## Phospholipids detected in human vitreous humor from eyes with epiretinal membrane

The vitreous is the clear gel that fills the back of the eye, between the lens and the retina. These samples were collected in the operating room during eye surgery on patients diagnosed with an epiretinal membrane, a thin fibrocellular sheet that grows on the inner surface of the retina. No treatment was given. Lipids were measured by reversed-phase liquid chromatography–mass spectrometry in negative ion mode.

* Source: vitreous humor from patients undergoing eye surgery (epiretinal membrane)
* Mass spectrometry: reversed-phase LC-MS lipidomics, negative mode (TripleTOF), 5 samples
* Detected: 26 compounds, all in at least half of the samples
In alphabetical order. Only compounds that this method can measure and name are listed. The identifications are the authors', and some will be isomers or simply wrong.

* PC 30:0
* PC 32:0
* PC 34:2
* PC 36:0
* PC 36:2
* PC 36:3
* PC 36:4
* PC 38:2
* PC 38:3
* PC 38:4
* PC 38:6
* PC 40:5
* PC 40:6
* PE 32:1
* PE 35:0
* PE 36:0
* PE 36:1
* PE 37:4
* PE 38:6
* PE 40:6
* PE P-36:4
* PE P-38:3
* PE P-38:5
* PE P-38:6
* PG 36:0
* PI 38:4

Phosphatidylcholines and phosphatidylethanolamines make up most of the list, including ether-linked (plasmalogen) PE species and species whose chain totals suggest arachidonic or docosahexaenoic acid, such as PC 38:4, PC 38:6, PC 40:6 and PE 40:6. Names give only the total carbons and double bonds across the fatty acyl chains, so the individual chains are not resolved. Surgical vitreous can carry some blood or cells, which may contribute part of the lipid signal.